## H2bc26 (Histone H2B type 3-B), Mus musculus

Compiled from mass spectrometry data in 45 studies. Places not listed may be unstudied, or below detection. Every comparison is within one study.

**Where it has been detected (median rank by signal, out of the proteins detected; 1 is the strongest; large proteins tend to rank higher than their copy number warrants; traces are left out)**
  GT1-7 cells  #5 of 4200 (1 study)
  blood basophils  #8 of 3700 (1 study)
  dentate gyrus granule cell layer  #120 of 3700 (1 study)
  muscle  #120 of 3500 (1 study)
  Th2 cells  #250 of 7100 (1 study)
  cortical GFP-negative cells  #250 of 4700 (1 study)
  cone photoreceptors  #190 of 1100 (1 study)
  spinal cord  #430 of 5300 (2 studies, 350 to 500)
  lens  #370 of 3200 (1 study)
  heart endothelial cells  #200 of 820 (1 study)
  cultured microglia  #600 of 7000 (1 study)
  brainstem  #480 of 3300 (1 study)
  skeletal muscle endothelial cells  #250 of 810 (1 study)
  lung endothelial cells  #310 of 900 (1 study)
  glomeruli  #1100 of 9700 (1 study)
  naive CD8+ T cells  #800 of 4300 (1 study)
  spinal cord stem cell cultures  #1000 of 4900 (1 study)
  natural killer cells  #990 of 4600 (1 study)
  hippocampal CA pyramidal cell layer  #1100 of 3800 (1 study)
  Purkinje cells  #1000 of 2600 (1 study)
  Hoxb8-FL cells  #1100 of 2600 (1 study)
  heart left ventricle  #1600 of 5100 (1 study)
  Y1 cells  #1300 of 3400 (1 study)
  posterior presomitic mesoderm  #2200 of 7400 (1 study)
  frontal cortex  #1700 of 4200 (1 study)
  T-cell blasts  #1700 of 4100 (1 study)
  RAW264.7 cells  #1400 of 2800 (1 study)
  lineage-negative bone marrow cells  #1900 of 4000 (1 study)
  fibroblasts  #2700 of 7900 (1 study)
  somites  #2700 of 7500 (1 study)
  anterior presomitic mesoderm  #2700 of 7500 (1 study)
  cortical thymic epithelial cells  #1800 of 2900 (1 study)
  colon epithelium (Mus musculus with Citrobacter rodentium)  #2700 of 6300 (1 study)
  B16-F10 cells  #3800 of 7400 (1 study)
  B16 cells  #3300 of 5600 (1 study)
  BV-2 cells  #4200 of 8100 (1 study)
  cytotoxic T cells  #4400 of 6800 (2 studies, 4300 to 4400)

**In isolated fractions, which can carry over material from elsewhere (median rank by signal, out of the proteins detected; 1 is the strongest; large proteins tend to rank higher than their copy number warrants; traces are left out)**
  GT1-7 cells, light organelle pellet  #9 of 3500 (1 study)
  cultured cancer cell lines, extracellular vesicles  #8 of 1400 (1 study)
  leptotene/zygotene spermatocytes, chromatin  #70 of 1700 (1 study)
  SCLC cells, extracellular vesicles  #97 of 2300 (1 study)
  brain, extracellular vesicles  #490 of 3700 (1 study)
  pachytene/diplotene/diakinesis spermatocytes, chromatin  #410 of 2000 (1 study)
  spinal cord, insoluble fraction  #730 of 3800 (1 study)
  embryonic stem cells, nucleus  #700 of 3100 (1 study)
  striatum, synaptosomes  #2200 of 7800 (1 study)

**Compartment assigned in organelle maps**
  nuclear chromatin  E14TG2a cells
  chromatin  E14TG2a cells

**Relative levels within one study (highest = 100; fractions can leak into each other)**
  microglia 100, cultured microglia 23, BV-2 cells 1
  brain 100, kidney 11, liver 5

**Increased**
  K6W-Ub transgenic vs wild type, at postnatal day 1 — whole lenses of postnatal day 1 C57BL/6J mice — 2.1-fold (n=3)

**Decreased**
  Eif4a1 knockout vs wild type — splenic B cells from Cd23-cre mice activated for 24 h on CD40L-expressing feeder cells with IL-4 — 2.3-fold (n=3)
  LPS and IL-4 (24 h) vs naive — CD19+ B cells sorted from lymph nodes of adult C57BL/6 mice — 2.1-fold (n=3)
  CD3/CD28 stimulation for 48 h vs not stimulated, Foxk1 knockout — CD8+ T cells from wild-type mice — 4.7-fold (n=4)
  postnatal day 1 vs embryonic day 15.5, wild type — whole lenses of postnatal day 1 C57BL/6J mice vs whole lenses of embryonic day 15.5 C57BL/6J mice — 3.8-fold (n=3)
  beta-cell Atg7 knockout vs littermate control — islets of Langerhans from young adult mice — 1.4-fold (n=3)

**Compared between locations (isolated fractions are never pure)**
  GFP-positive interneurons vs GFP-negative cells, both sham — Mus musculus — 1.8-fold higher (n=6)
  dentate gyrus granule cells vs CA pyramidal cells — Mus musculus — 13-fold higher (n=2)
  kidney vs brain — Mus musculus — 9.1-fold lower (n=2)
  exosomes vs parental cell lysate — Mus musculus T-cell blasts — 2.8-fold lower (n=3)